I79_022927 Putative heterogeneous nuclear ribonucleoprotein A1-like protein 3 in Cricetulus griseus

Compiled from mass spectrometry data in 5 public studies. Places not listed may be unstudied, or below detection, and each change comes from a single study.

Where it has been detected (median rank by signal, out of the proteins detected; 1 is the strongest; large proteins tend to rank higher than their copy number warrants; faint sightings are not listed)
CHO-K1 cells | #54 of 4400 (3 studies, 52 to 110)
CHO-K1GS cells | #680 of 4700 (1 study)

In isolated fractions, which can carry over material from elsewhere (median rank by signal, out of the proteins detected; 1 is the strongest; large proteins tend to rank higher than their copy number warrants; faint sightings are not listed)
CHO cells, subcellular fractions pooled | #220 of 4600 (1 study)
CHO cells, culture medium | #240 of 1400 (1 study)